Homo sapiens GNLY Granulysin

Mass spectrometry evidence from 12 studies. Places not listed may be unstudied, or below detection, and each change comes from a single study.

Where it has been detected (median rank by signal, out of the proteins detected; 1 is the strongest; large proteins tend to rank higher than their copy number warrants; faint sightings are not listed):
• decidua	rank 220 of 1900 (1 study)
• CD8+ CAR-T cells	rank 700 of 6400 (1 study)
• peripheral blood mononuclear cells	rank 2000 of 6300 (2 studies, 530 to 3500)
• T cells	rank 2100 of 5100 (3 studies, 1600 to 2300)
• CD8+ T cells	rank 1700 of 2900 (1 study)
• CD4+ CAR-T cells	rank 2600 of 5100 (1 study)
• CD4+CCR6- T cells	rank 3100 of 5000 (1 study)

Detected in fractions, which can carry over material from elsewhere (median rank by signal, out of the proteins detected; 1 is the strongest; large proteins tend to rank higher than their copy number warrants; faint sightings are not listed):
• natural killer cells, extracellular vesicles	rank 200 of 700 (1 study)

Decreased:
• IL-2 expanded human MAIT cells isolated from blood and cultured | stimulation (anti-CD3/CD28, IL-12, IL-18, 18 h) vs IL-2 only | 4.1x (n=4)

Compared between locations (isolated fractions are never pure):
• Homo sapiens CD4+ T cells | nucleus vs cytosol, resting cells | 2.3x higher (n=3)